Sorcs2 Sortilin-related VPS10 domain containing receptor 2 in Rattus norvegicus

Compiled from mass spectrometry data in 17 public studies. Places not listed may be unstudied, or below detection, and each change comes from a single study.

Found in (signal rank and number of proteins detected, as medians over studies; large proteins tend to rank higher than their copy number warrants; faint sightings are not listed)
* biotube graft	#320 of 1600 (1 study)
* INS-1E cells	#1400 of 10000 (1 study)
* hippocampus	#1900 of 6800 (4 studies, 1500 to 3800)
* medial amygdala	#1800 of 4500 (1 study)
* INS-1 cells	#2000 of 5000 (1 study)
* frontal cortex	#2100 of 5800 (2 studies, 1300 to 3000)
* medial prefrontal cortex	#2100 of 4500 (1 study)
* nucleus accumbens	#2800 of 5900 (2 studies, 970 to 4600)
* cortical neurons	#2700 of 4700 (1 study)

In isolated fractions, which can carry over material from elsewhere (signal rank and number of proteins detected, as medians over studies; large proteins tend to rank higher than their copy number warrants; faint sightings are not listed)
* INS-1E cells, membranes	#750 of 9300 (1 study)
* INS-1E cells, nucleus	#790 of 9300 (1 study)
* frontal cortex, synaptosomes	#800 of 6700 (1 study)

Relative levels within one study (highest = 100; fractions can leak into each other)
* fractions of INS-1E cells: nucleus 100, membranes 64, whole 32, cytoplasm 4

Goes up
* membrane-enriched fraction of rat L6 myoblast cell line differentiated into myotubes; 1 day of differentiation vs undifferentiated myoblasts: 1.9x (n=3)
* membrane-enriched fraction of rat L6 myoblast cell line differentiated into myotubes; 3 days of differentiation vs undifferentiated myoblasts: 1.4x (n=3)
* neonatal rat ventricular myocytes in culture; Tbx18 transduction vs GFP transduction: 1.5x (n=5)
* spinal cord of adult Sprague-Dawley rats; cryoapplication spinal cord injury site vs intact (15 h): 2x (n=2)

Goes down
* rat INS-1E insulinoma cells; thapsigargin 200 nM (16 h) vs untreated: 1.4x (n=2)
* rat INS-1E insulinoma cells; thapsigargin 200 nM (24 h) vs untreated: 1.5x (n=2)
* membrane-enriched fraction of rat L6 myoblast cell line differentiated into myotubes; 7-day myotubes vs undifferentiated myoblasts: 1.7x (n=3)

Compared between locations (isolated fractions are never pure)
* Rattus norvegicus brain; synaptic vesicle fraction vs synaptosome fraction: 2.7x lower (n=3)
* Rattus norvegicus INS-1E cells; cytoplasm vs total lysate: 12x lower (n=3)
* Rattus norvegicus INS-1E cells; membrane fraction vs total lysate: 1.6x higher (n=3)
* Rattus norvegicus INS-1E cells; nucleus vs total lysate: 2.9x higher (n=3)